Psmb9, Proteasome subunit beta type-9 in Rattus norvegicus

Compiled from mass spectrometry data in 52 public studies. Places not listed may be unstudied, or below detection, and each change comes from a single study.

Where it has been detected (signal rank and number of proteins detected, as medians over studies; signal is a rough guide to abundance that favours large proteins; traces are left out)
- thymus  rank 260 of 3800 (1 study)
- spleen  rank 410 of 2600 (1 study)
- glomerulus  rank 650 of 6200 (1 study)
- NR8383 cells  rank 540 of 3700 (2 studies, 480 to 600)
- lung  rank 680 of 5100 (3 studies, 560 to 1900)
- PC12 cells  rank 640 of 3600 (3 studies, 450 to 680)
- cultured neuronal cells  rank 1100 of 6300 (1 study)
- NR8383 macrophages  rank 570 of 1300 (1 study)
- skeletal muscle  rank 1100 of 3400 (1 study)
- liver  rank 1100 of 3400 (11 studies, middle half 1000 to 1500)
- ependymal cells  rank 680 of 1100 (1 study)
- kidney  rank 1500 of 5100 (5 studies, 1100 to 4500)
- submandibular gland  rank 1600 of 4700 (1 study)
- bronchoalveolar lavage fluid  rank 770 of 1100 (1 study)
- ovary  rank 1300 of 2400 (1 study)
- astrocytes  rank 1600 of 3700 (1 study)
- primary hepatocytes  rank 1200 of 2200 (1 study)
- testis  rank 1500 of 3000 (4 studies, 820 to 2100)
- kidney tubules  rank 2200 of 5900 (1 study)
- atrial cardiomyocytes  rank 2000 of 4400 (1 study)
- spinal cord  rank 2900 of 5600 (4 studies, 2000 to 3400)
- INS-1E cells  rank 3200 of 6300 (2 studies, 1300 to 5100)
- prostate  rank 2600 of 3900 (1 study)
- neurointermediate lobe of pituitary  rank 3600 of 7400 (2 studies, 3400 to 3800)
- heart  rank 2800 of 4500 (6 studies, 2000 to 4200)
- cardiomyocytes  rank 3300 of 5500 (1 study)
- left ventricle  rank 3500 of 5400 (1 study)
- left atrium  rank 3600 of 5600 (1 study)
- right atrium  rank 3800 of 5700 (1 study)
- hippocampus  rank 5400 of 8000 (3 studies, 2500 to 5500)

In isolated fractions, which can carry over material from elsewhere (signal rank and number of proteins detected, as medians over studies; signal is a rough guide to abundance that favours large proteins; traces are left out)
- liver, microsomes  rank 600 of 5400 (1 study)
- PC12 cells, culture medium  rank 370 of 1900 (1 study)
- cultured neuronal cells, culture medium  rank 480 of 2900 (1 study)

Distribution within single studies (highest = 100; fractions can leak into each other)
- spleen 100, lung 74, liver 42, testis 21, down to heart 9
- lung 100, skeletal muscle 56, kidney 42, testis 33
- fractions of INS-1E cells: cytoplasm 100, whole 57, membranes 12, nucleus 6

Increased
- hippocampus of young (1.5-month-old) male rats | NHE6 knockout vs wild type | 1.4× (n=7)
- hippocampus of 8.5-month-old male rats | NHE6 knockout vs wild type | 1.8× (n=7)
- neonatal rat ventricular myocytes in culture | Tbx18 transduction vs GFP transduction | 2.4× (n=5)

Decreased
- colonic epithelial cells isolated from male Wistar Munich rats | bile acid diet (1% w/w, 10 days) vs control diet | 1.4× (n=5)

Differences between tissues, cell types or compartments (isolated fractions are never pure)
- Rattus norvegicus | brain vs liver | quantified only in liver (n=3)
- Rattus norvegicus INS-1E cells | membrane fraction vs total lysate | 5.9× lower (n=3)
- Rattus norvegicus INS-1E cells | nucleus vs total lysate | 11× lower (n=3)
- Rattus norvegicus | kidney vs lung | 4.3× lower (n=8, technical repeats)
- Rattus norvegicus | tubules vs glomeruli, after ex vivo perifusion | 8.5× lower (n=3)
- Rattus norvegicus | liver vs brain | 6.6× higher (n=8, technical repeats)
- Rattus norvegicus | lung vs kidney | 2.2× higher (n=4)
- Rattus norvegicus | skeletal muscle vs liver, both fresh frozen | 4.6× lower (n=4)
- Rattus norvegicus | testis vs liver, both fresh frozen | 4.2× lower (n=4)